Title: Muscle amino acids in pancreatic cancer cachexia compared with non-cancer patients

Skeletal muscle biopsies were taken during surgery from two groups: pancreatic cancer patients with significant involuntary weight loss (cachexia), and patients operated on for other abdominal conditions. Cachexia is a wasting syndrome in which skeletal muscle and fat are lost. Free amino acids were measured with a targeted LC-MS/MS panel.

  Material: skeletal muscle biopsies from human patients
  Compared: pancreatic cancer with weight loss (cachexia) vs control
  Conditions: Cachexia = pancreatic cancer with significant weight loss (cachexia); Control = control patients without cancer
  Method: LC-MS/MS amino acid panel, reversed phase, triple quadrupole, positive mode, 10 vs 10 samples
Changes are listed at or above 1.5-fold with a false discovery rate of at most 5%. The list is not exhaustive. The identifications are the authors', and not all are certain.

Of 37 compounds compared, none was higher and 6 lower in “Cachexia” than in “Control”.

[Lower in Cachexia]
  3-Methylhistidine: 2.1x, 7/7 agree
  Histidine: 1.9x, 9/10 agree
  3-Aminoisobutyric acid: 1.9x, 8/10 agree
  Hydroxyproline: 1.6x, 10/10 agree
  Proline: 1.6x, 10/10 agree
  Phosphoethanolamine: 1.5x, 9/10 agree

All the changes are decreases in cachectic muscle, led by 3-methylhistidine and histidine. Hydroxyproline and proline, which are abundant in collagen, are also reduced. 3-Methylhistidine is released when actin and myosin are broken down, but it also comes from dietary meat, so the poor food intake common in cachexia may contribute.